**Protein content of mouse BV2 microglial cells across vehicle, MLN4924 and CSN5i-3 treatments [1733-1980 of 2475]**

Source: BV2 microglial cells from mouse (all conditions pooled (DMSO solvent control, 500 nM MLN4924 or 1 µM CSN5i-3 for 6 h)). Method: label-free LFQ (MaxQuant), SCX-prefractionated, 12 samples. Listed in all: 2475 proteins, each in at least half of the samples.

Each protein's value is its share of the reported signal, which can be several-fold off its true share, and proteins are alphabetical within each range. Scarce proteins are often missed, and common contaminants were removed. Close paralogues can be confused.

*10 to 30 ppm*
{"Gene name": "Acaca", "Description": "Acetyl-CoA carboxylase 1"}
{"Gene name": "Acadsb", "Description": "Short/branched chain specific acyl-CoA dehydrogenase, mitochondrial"}
{"Gene name": "Acox1", "Description": "Peroxisomal acyl-coenzyme A oxidase 1"}
{"Gene name": "Acp2", "Description": "Lysosomal acid phosphatase"}
{"Gene name": "Adhfe1", "Description": "Hydroxyacid-oxoacid transhydrogenase, mitochondrial"}
{"Gene name": "Ago2", "Description": "Protein argonaute-2"}
{"Gene name": "Akap8", "Description": "A-kinase anchor protein 8"}
{"Gene name": "Alcam", "Description": "CD166 antigen"}
{"Gene name": "Aldh6a1", "Description": "Methylmalonate-semialdehyde/malonate-semialdehyde dehydrogenase [acylating], mitochondrial"}
{"Gene name": "Amdhd2", "Description": "N-acetylglucosamine-6-phosphate deacetylase"}
{"Gene name": "Ankhd1", "Description": "Ankyrin repeat and KH domain containing 1"}
{"Gene name": "Arpp19", "Description": "cAMP-regulated phosphoprotein 19"}
{"Gene name": "Asl", "Description": "Argininosuccinate lyase"}
{"Gene name": "Atp6v0d2", "Description": "V-type proton ATPase subunit d 2"}
{"Gene name": "Auh", "Description": "Methylglutaconyl-CoA hydratase, mitochondrial"}
{"Gene name": "Avil", "Description": "Advillin"}
{"Gene name": "Baz1b", "Description": "Tyrosine-protein kinase BAZ1B"}
{"Gene name": "Bcap29", "Description": "B-cell receptor-associated protein 29"}
{"Gene name": "Bccip", "Description": "BRCA2 and CDKN1A-interacting protein"}
{"Gene name": "Bdh1", "Description": "D-beta-hydroxybutyrate dehydrogenase, mitochondrial"}
{"Gene name": "Bms1", "Description": "BMS1 homolog, ribosome assembly protein (Yeast)"}
{"Gene name": "Bud31", "Description": "Protein BUD31 homolog"}
{"Gene name": "Bysl", "Description": "Bystin"}
{"Gene name": "Capn1", "Description": "Calpain-1 catalytic subunit"}
{"Gene name": "Capns1", "Description": "Calpain small subunit 1"}
{"Gene name": "Casp8", "Description": "Caspase-8"}
{"Gene name": "Cbr4", "Description": "3-oxoacyl-[acyl-carrier-protein] reductase"}
{"Gene name": "Cd14", "Description": "Monocyte differentiation antigen CD14"}
{"Gene name": "Cd74", "Description": "H-2 class II histocompatibility antigen gamma chain"}
{"Gene name": "Cd86", "Description": "T-lymphocyte activation antigen CD86"}
{"Gene name": "Celf2", "Description": "CUGBP Elav-like family member 2"}
{"Gene name": "Cfdp1", "Description": "Craniofacial development protein 1"}
{"Gene name": "Chchd4", "Description": "Mitochondrial intermembrane space import and assembly protein 40"}
{"Gene name": "Chchd5", "Description": "Coiled-coil-helix-coiled-coil-helix domain-containing protein 5"}
{"Gene name": "Chmp2a", "Description": "Charged multivesicular body protein 2a"}
{"Gene name": "Cisd2", "Description": "CDGSH iron-sulfur domain-containing protein 2"}
{"Gene name": "Clasp1", "Description": "CLIP-associating protein 1"}
{"Gene name": "Clec10a", "Description": "C-type lectin domain family 10 member A"}
{"Gene name": "Comtd1", "Description": "Catechol O-methyltransferase domain-containing protein 1"}
{"Gene name": "Cops7a", "Description": "COP9 signalosome complex subunit 7a"}
{"Gene name": "Cryzl1", "Description": "Quinone oxidoreductase-like protein 1"}
{"Gene name": "Csk", "Description": "Tyrosine-protein kinase CSK"}
{"Gene name": "Cstf1", "Description": "Cleavage stimulation factor subunit 1"}
{"Gene name": "Ctbp2", "Description": "C-terminal-binding protein 2"}
{"Gene name": "Cth", "Description": "Cystathionine gamma-lyase"}
{"Gene name": "Cyb5r1", "Description": "NADH-cytochrome b5 reductase 1"}
{"Gene name": "Cyrib", "Description": "CYFIP-related Rac1 interactor B"}
{"Gene name": "Dcxr", "Description": "L-xylulose reductase"}
{"Gene name": "Ddx3y", "Description": "ATP-dependent RNA helicase DDX3Y"}
{"Gene name": "Dennd10", "Description": "DENN domain-containing protein 10"}
{"Gene name": "Dip2b", "Description": "Disco-interacting protein 2 homolog B"}
{"Gene name": "Dnaaf5", "Description": "Dynein axonemal assembly factor 5"}
{"Gene name": "Dnajc10", "Description": "DnaJ homolog subfamily C member 10"}
{"Gene name": "Dnajc7", "Description": "DnaJ homolog subfamily C member 7"}
{"Gene name": "Dnajc8", "Description": "DnaJ homolog subfamily C member 8"}
{"Gene name": "Eif1ax/Eif1a", "Description": "Eukaryotic translation initiation factor 1A, X-chromosomal"}
{"Gene name": "Eif2b3", "Description": "Translation initiation factor eIF2B subunit gamma"}
{"Gene name": "Eif4ebp1", "Description": "Eukaryotic translation initiation factor 4E-binding protein 1"}
{"Gene name": "Emg1", "Description": "Ribosomal RNA small subunit methyltransferase NEP1"}
{"Gene name": "Enoph1", "Description": "Enolase-phosphatase E1"}
{"Gene name": "Epb41", "Description": "Protein 4.1"}
{"Gene name": "Epb41l1", "Description": "Erythrocyte membrane protein band 4.1 like 1"}
{"Gene name": "Ergic1", "Description": "Endoplasmic reticulum-Golgi intermediate compartment protein 1"}
{"Gene name": "Etfdh", "Description": "Electron transfer flavoprotein-ubiquinone oxidoreductase, mitochondrial"}
{"Gene name": "Ethe1", "Description": "Persulfide dioxygenase ETHE1, mitochondrial"}
{"Gene name": "Exosc10", "Description": "Exosome complex component 10"}
{"Gene name": "Exosc2", "Description": "Exosome complex component RRP4"}
{"Gene name": "Exosc8", "Description": "Exosome complex component RRP43"}
{"Gene name": "Faim", "Description": "Fas apoptotic inhibitory molecule 1"}
{"Gene name": "Fcho2", "Description": "F-BAR domain only protein 2"}
{"Gene name": "Fdxr", "Description": "NADPH:adrenodoxin oxidoreductase, mitochondrial"}
{"Gene name": "Fkbp8", "Description": "Peptidyl-prolyl cis-trans isomerase FKBP8"}
{"Gene name": "Gak", "Description": "Cyclin-G-associated kinase"}
{"Gene name": "Gcat", "Description": "2-amino-3-ketobutyrate coenzyme A ligase, mitochondrial"}
{"Gene name": "Gcdh", "Description": "Glutaryl-CoA dehydrogenase, mitochondrial"}
{"Gene name": "Gfm2", "Description": "Ribosome-releasing factor 2, mitochondrial"}
{"Gene name": "Gm45808", "Description": "Predicted gene 45808"}
{"Gene name": "Gmip", "Description": "GEM-interacting protein"}
{"Gene name": "Gmppa", "Description": "Mannose-1-phosphate guanylyltransferase regulatory subunit alpha"}
{"Gene name": "Gnpnat1", "Description": "Glucosamine 6-phosphate N-acetyltransferase"}
{"Gene name": "Gpd2", "Description": "Glycerol-3-phosphate dehydrogenase, mitochondrial"}
{"Gene name": "Gsdmd", "Description": "Gasdermin-D"}
{"Gene name": "Hddc2", "Description": "5'-deoxynucleotidase HDDC2"}
{"Gene name": "Hscb", "Description": "Iron-sulfur cluster co-chaperone protein HscB"}
{"Gene name": "Hsd17b11", "Description": "Estradiol 17-beta-dehydrogenase 11"}
{"Gene name": "Ifi30", "Description": "Gamma-interferon-inducible lysosomal thiol reductase"}
{"Gene name": "Imp3", "Description": "U3 small nucleolar ribonucleoprotein protein IMP3"}
{"Gene name": "Ina", "Description": "Alpha-internexin"}
{"Gene name": "Inf2", "Description": "Inverted formin-2"}
{"Gene name": "Ist1", "Description": "IST1 homolog"}
{"Gene name": "Itsn2", "Description": "Intersectin-2"}
{"Gene name": "Jpt2", "Description": "Jupiter microtubule associated homolog 2"}
{"Gene name": "Kpna1", "Description": "Importin subunit alpha-5"}
{"Gene name": "Krr1", "Description": "KRR1 small subunit processome component homolog"}
{"Gene name": "Larp4b", "Description": "La-related protein 4B"}
{"Gene name": "Lgalsl", "Description": "Galectin-related protein"}
{"Gene name": "Lima1", "Description": "LIM domain and actin-binding protein 1"}
{"Gene name": "Lsm4", "Description": "U6 snRNA-associated Sm-like protein LSm4"}
{"Gene name": "Lsm8", "Description": "U6 snRNA-associated Sm-like protein LSm8"}
{"Gene name": "Luc7l3", "Description": "Luc7-like protein 3"}
{"Gene name": "Lyar", "Description": "Cell growth-regulating nucleolar protein"}
{"Gene name": "Map4", "Description": "Microtubule-associated protein 4"}
{"Gene name": "Mbnl1", "Description": "Muscleblind-like protein 1"}
{"Gene name": "Mccc2", "Description": "Methylcrotonoyl-CoA carboxylase beta chain, mitochondrial"}
{"Gene name": "Mepce", "Description": "7SK snRNA methylphosphate capping enzyme"}
{"Gene name": "Metap2", "Description": "Methionine aminopeptidase 2"}
{"Gene name": "Mlkl", "Description": "Mixed lineage kinase domain-like protein"}
{"Gene name": "Mob1a/Mob1b", "Description": "MOB kinase activator 1A"}
{"Gene name": "Mrpl41", "Description": "Large ribosomal subunit protein mL41"}
{"Gene name": "Mrpl47", "Description": "Large ribosomal subunit protein uL29m"}
{"Gene name": "Mrpl48", "Description": "Large ribosomal subunit protein mL48"}
{"Gene name": "Mrps23", "Description": "Small ribosomal subunit protein mS23"}
{"Gene name": "Mrps30", "Description": "Large ribosomal subunit protein mL65"}
{"Gene name": "Mrps34", "Description": "Small ribosomal subunit protein mS34"}
{"Gene name": "Mrps5", "Description": "Small ribosomal subunit protein uS5m"}
{"Gene name": "Myo1c", "Description": "Unconventional myosin-Ic"}
{"Gene name": "Naa20", "Description": "N-alpha-acetyltransferase 20"}
{"Gene name": "Nat10", "Description": "RNA cytidine acetyltransferase"}
{"Gene name": "Ncbp1", "Description": "Nuclear cap-binding protein subunit 1"}
{"Gene name": "Nceh1", "Description": "Neutral cholesterol ester hydrolase 1"}
{"Gene name": "Ndufv3", "Description": "NADH:ubiquinone oxidoreductase core subunit V3"}
{"Gene name": "Nedd8", "Description": "Ubiquitin-like protein NEDD8"}
{"Gene name": "Nemf", "Description": "Ribosome quality control complex subunit NEMF"}
{"Gene name": "Nol10", "Description": "Nucleolar protein 10"}
{"Gene name": "Nol9", "Description": "Polynucleotide 5'-hydroxyl-kinase NOL9"}
{"Gene name": "Nup43", "Description": "Nucleoporin Nup43"}
{"Gene name": "Nup62", "Description": "Nuclear pore glycoprotein p62"}
{"Gene name": "Nup88", "Description": "Nuclear pore complex protein Nup88"}
{"Gene name": "Osbpl10/Osbpl11", "Description": "Oxysterol-binding protein-related protein 10"}
{"Gene name": "Osbpl9", "Description": "Oxysterol-binding protein-related protein 9"}
{"Gene name": "Osgep", "Description": "tRNA N6-adenosine threonylcarbamoyltransferase"}
{"Gene name": "Oxr1", "Description": "Oxidation resistance protein 1"}
{"Gene name": "Pacc1", "Description": "Proton-activated chloride channel"}
{"Gene name": "Pak1ip1", "Description": "p21-activated protein kinase-interacting protein 1"}
{"Gene name": "Parn", "Description": "Poly(A)-specific ribonuclease PARN"}
{"Gene name": "Parp3", "Description": "Protein mono-ADP-ribosyltransferase PARP3"}
{"Gene name": "Pcbd2", "Description": "Pterin-4-alpha-carbinolamine dehydratase 2"}
{"Gene name": "Pdcd10", "Description": "Programmed cell death protein 10"}
{"Gene name": "Pdcl3", "Description": "Phosducin-like protein 3"}
{"Gene name": "Pdk1", "Description": "[Pyruvate dehydrogenase (acetyl-transferring)] kinase isozyme 1, mitochondrial"}
{"Gene name": "Pef1", "Description": "Peflin"}
{"Gene name": "Pgm2", "Description": "Phosphopentomutase"}
{"Gene name": "Pgp", "Description": "Glycerol-3-phosphate phosphatase"}
{"Gene name": "Pip4k2c", "Description": "Phosphatidylinositol 5-phosphate 4-kinase type-2 gamma"}
{"Gene name": "Pitpnb", "Description": "Phosphatidylinositol transfer protein beta isoform"}
{"Gene name": "Plin2", "Description": "Perilipin-2"}
{"Gene name": "Plpbp", "Description": "Pyridoxal phosphate homeostasis protein"}
{"Gene name": "Plxnb2", "Description": "Plexin-B2"}
{"Gene name": "Pnpla7", "Description": "Patatin-like phospholipase domain-containing protein 7"}
{"Gene name": "Poldip2", "Description": "Polymerase delta-interacting protein 2"}
{"Gene name": "Polr2b", "Description": "DNA-directed RNA polymerase II subunit RPB2"}
{"Gene name": "Polr2c", "Description": "DNA-directed RNA polymerase II subunit RPB3"}
{"Gene name": "Ppih", "Description": "Peptidyl-prolyl cis-trans isomerase H"}
{"Gene name": "Ppme1", "Description": "Protein phosphatase methylesterase 1"}
{"Gene name": "Ppp1cb", "Description": "Serine/threonine-protein phosphatase PP1-beta catalytic subunit"}
{"Gene name": "Ppp1r21", "Description": "Protein phosphatase 1 regulatory subunit 21"}
{"Gene name": "Ppp1r9b", "Description": "Neurabin-2"}
{"Gene name": "Ppp2r1b", "Description": "Serine/threonine-protein phosphatase 2A 65 kDa regulatory subunit A beta isoform"}
{"Gene name": "Ppp2r5d", "Description": "Serine/threonine-protein phosphatase 2A 56 kDa regulatory subunit"}
{"Gene name": "Ppp4c", "Description": "Serine/threonine-protein phosphatase 4 catalytic subunit"}
{"Gene name": "Ppp4r2", "Description": "Serine/threonine-protein phosphatase 4 regulatory subunit 2"}
{"Gene name": "Prkra", "Description": "Interferon-inducible double-stranded RNA-dependent protein kinase activator A"}
{"Gene name": "Prorsd1", "Description": "Prolyl-tRNA synthetase associated domain-containing protein 1"}
{"Gene name": "Prpf31", "Description": "U4/U6 small nuclear ribonucleoprotein Prp31"}
{"Gene name": "Prune1", "Description": "Exopolyphosphatase PRUNE1"}
{"Gene name": "Psmb5", "Description": "Proteasome subunit beta type-5"}
{"Gene name": "Ptpmt1", "Description": "Phosphatidylglycerophosphatase and protein-tyrosine phosphatase 1"}
{"Gene name": "Purb", "Description": "Transcriptional regulator protein Pur-beta"}
{"Gene name": "Pus10", "Description": "tRNA pseudouridine synthase Pus10"}
{"Gene name": "Rab32", "Description": "Ras-related protein Rab-32"}
{"Gene name": "Rab3gap1", "Description": "Rab3 GTPase-activating protein catalytic subunit"}
{"Gene name": "Rab8b", "Description": "Ras-related protein Rab-8B"}
{"Gene name": "Rabac1", "Description": "Prenylated Rab acceptor protein 1"}
{"Gene name": "Rabep1", "Description": "Rab GTPase-binding effector protein 1"}
{"Gene name": "Raver1", "Description": "Ribonucleoprotein PTB-binding 1"}
{"Gene name": "Rcl1", "Description": "RNA 3'-terminal phosphate cyclase-like protein"}
{"Gene name": "Rdh11", "Description": "Retinol dehydrogenase 11"}
{"Gene name": "Rdh13", "Description": "Retinol dehydrogenase 13"}
{"Gene name": "Rexo2", "Description": "Oligoribonuclease, mitochondrial"}
{"Gene name": "Rmdn1", "Description": "Regulator of microtubule dynamics protein 1"}
{"Gene name": "Rpa1", "Description": "Replication protein A 70 kDa DNA-binding subunit"}
{"Gene name": "Rpa3", "Description": "Replication protein A 14 kDa subunit"}
{"Gene name": "Rps6ka1", "Description": "Ribosomal protein S6 kinase alpha-1"}
{"Gene name": "Rps6ka3", "Description": "Ribosomal protein S6 kinase alpha-3"}
{"Gene name": "Rrp1", "Description": "Ribosomal RNA processing protein 1 homolog A"}
{"Gene name": "Rrp7a", "Description": "Ribosomal RNA-processing protein 7 homolog A"}
{"Gene name": "Rtn3", "Description": "Reticulon-3"}
{"Gene name": "Scyl1", "Description": "N-terminal kinase-like protein"}
{"Gene name": "Scyl2", "Description": "SCY1-like protein 2"}
{"Gene name": "Sdad1", "Description": "Protein SDA1 homolog"}
{"Gene name": "Sec24b", "Description": "SEC24 homolog B, COPII coat complex component"}
{"Gene name": "Sec61b", "Description": "Protein transport protein Sec61 subunit beta"}
{"Gene name": "Sf3b6", "Description": "Splicing factor 3B subunit 6"}
{"Gene name": "Sh3bgrl2", "Description": "SH3 domain-binding glutamic acid-rich-like protein 2"}
{"Gene name": "Skic3", "Description": "Superkiller complex protein 3"}
{"Gene name": "Slc1a5", "Description": "Neutral amino acid transporter B(0)"}
{"Gene name": "Sltm", "Description": "SAFB-like transcription modulator"}
{"Gene name": "Smarca5", "Description": "SWI/SNF-related matrix-associated actin-dependent regulator of chromatin subfamily A member 5"}
{"Gene name": "Smarcc2", "Description": "SWI/SNF complex subunit SMARCC2"}
{"Gene name": "Snw1", "Description": "SNW domain-containing protein 1"}
{"Gene name": "Snx15", "Description": "Sorting nexin-15"}
{"Gene name": "Stat1", "Description": "Signal transducer and activator of transcription 1"}
{"Gene name": "Stk3", "Description": "Serine/threonine-protein kinase 3"}
{"Gene name": "Stk4", "Description": "Serine/threonine-protein kinase 4"}
{"Gene name": "Strn", "Description": "Striatin"}
{"Gene name": "Strn3", "Description": "Striatin-3"}
{"Gene name": "Stub1", "Description": "E3 ubiquitin-protein ligase CHIP"}
{"Gene name": "Sumf2", "Description": "Inactive C-alpha-formylglycine-generating enzyme 2"}
{"Gene name": "Supt6h", "Description": "Transcription elongation factor SPT6"}
{"Gene name": "Surf6", "Description": "Surfeit locus protein 6"}
{"Gene name": "Syk", "Description": "Tyrosine-protein kinase SYK"}
{"Gene name": "Sympk", "Description": "Symplekin"}
{"Gene name": "Synj2bp", "Description": "Synaptojanin-2-binding protein"}
{"Gene name": "Tbcd", "Description": "Tubulin-specific chaperone D"}
{"Gene name": "Tecr", "Description": "Very-long-chain enoyl-CoA reductase"}
{"Gene name": "Thoc1", "Description": "THO complex subunit 1"}
{"Gene name": "Thumpd3", "Description": "tRNA (guanine(6)-N(2))-methyltransferase THUMP3"}
{"Gene name": "Timm8b", "Description": "Mitochondrial import inner membrane translocase subunit Tim8 B"}
{"Gene name": "Tm9sf3", "Description": "Transmembrane 9 superfamily member 3"}
{"Gene name": "Tm9sf4", "Description": "Transmembrane 9 superfamily member 4"}
{"Gene name": "Tnfaip8", "Description": "Tumor necrosis factor alpha-induced protein 8"}
{"Gene name": "Tnfaip8l2", "Description": "Tumor necrosis factor alpha-induced protein 8-like protein 2"}
{"Gene name": "Top2b", "Description": "DNA topoisomerase 2-beta"}
{"Gene name": "Tp53bp1", "Description": "TP53-binding protein 1"}
{"Gene name": "Trmt5", "Description": "tRNA (guanine(37)-N(1))-methyltransferase"}
{"Gene name": "Tsr1", "Description": "Pre-rRNA-processing protein TSR1 homolog"}
{"Gene name": "Txnip", "Description": "Thioredoxin-interacting protein"}
{"Gene name": "U2surp", "Description": "U2 snRNP-associated SURP motif-containing protein"}
{"Gene name": "Ube4b", "Description": "Ubiquitin conjugation factor E4 B"}
{"Gene name": "Ubqln2", "Description": "Ubiquilin-2"}
{"Gene name": "Ubxn1", "Description": "UBX domain-containing protein 1"}
{"Gene name": "Ufd1", "Description": "Ubiquitin recognition factor in ER-associated degradation protein 1"}
{"Gene name": "Ufl1", "Description": "E3 UFM1-protein ligase 1"}
{"Gene name": "Uqcr10", "Description": "Cytochrome b-c1 complex subunit 9"}
{"Gene name": "Urod", "Description": "Uroporphyrinogen decarboxylase"}
{"Gene name": "Usp10", "Description": "Ubiquitin carboxyl-terminal hydrolase 10"}
{"Gene name": "Utp11", "Description": "Probable U3 small nucleolar RNA-associated protein 11"}
{"Gene name": "Vasp", "Description": "Vasodilator-stimulated phosphoprotein"}
{"Gene name": "Vbp1", "Description": "Prefoldin subunit 3"}
{"Gene name": "Vps25", "Description": "Vacuolar protein-sorting-associated protein 25"}
{"Gene name": "Vps35l", "Description": "VPS35 endosomal protein-sorting factor-like"}
{"Gene name": "Vps39", "Description": "Vam6/Vps39-like protein"}
{"Gene name": "Vps45", "Description": "Vacuolar protein sorting-associated protein 45"}
{"Gene name": "Vps51", "Description": "Vacuolar protein sorting-associated protein 51 homolog"}
{"Gene name": "Washc5", "Description": "WASH complex subunit 5"}
{"Gene name": "Wdr55", "Description": "WD repeat-containing protein 55"}
{"Gene name": "Wdr7", "Description": "WD repeat-containing protein 7"}
{"Gene name": "Wdr75", "Description": "WD repeat-containing protein 75"}